Mus musculus Col19a1 Collagen alpha-1(XIX) chain

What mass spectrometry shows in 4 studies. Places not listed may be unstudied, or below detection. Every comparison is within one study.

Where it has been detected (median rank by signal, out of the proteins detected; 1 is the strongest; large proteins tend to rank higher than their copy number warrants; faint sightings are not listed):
• hippocampus [rank 3400 of 6900 (2 studies, 1700 to 5000)]
• thoracic aorta [rank 5000 of 7900 (1 study)]

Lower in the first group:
• smooth muscle-specific LRP1 knockout vs wild type [superior mesenteric artery of 14-week-old mice]: quantified only in wild type (n=4)